Title: dltB, Teichoic acid D-alanyltransferase in Bacillus subtilis [P39580]

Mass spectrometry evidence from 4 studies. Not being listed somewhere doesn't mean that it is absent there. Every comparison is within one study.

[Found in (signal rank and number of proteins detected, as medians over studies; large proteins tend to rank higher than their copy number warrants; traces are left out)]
• cultured cells | no. 960 of 1800 (3 studies, 670 to 1100)

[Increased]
• ymcA deletion vs wild type, late exponential phase, in Bacillus subtilis 168 cells grown in LB: 1.9-fold (n=4)
• ymcA deletion vs (p)ppGpp0 parent, late exponential phase, in Bacillus subtilis 168 cells grown in LB: 2-fold (n=4)

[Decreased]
• 3% ethanol (60 min) vs untreated, in stressosome deletion strain, in Bacillus subtilis PY79 cells with clean deletion of rsbRA-rsbS and all other stressosome components: 1.6-fold (n=3)
• 3% ethanol (60 min) vs untreated, in rsbRA/rsbS stop-codon strain, in Bacillus subtilis PY79 cells with stop codons in rsbRA and rsbS and deletion of other stressosome components: 1.5-fold (n=3)
• 60 min at 54 °C vs before heat shock, ymcA deletion, in Bacillus subtilis cultures grown in LB medium at 37 °C: 2.7-fold (n=3)
• transition phase vs late exponential phase, ymcA deletion, in Bacillus subtilis 168 cells grown in LB: 1.5-fold (n=4)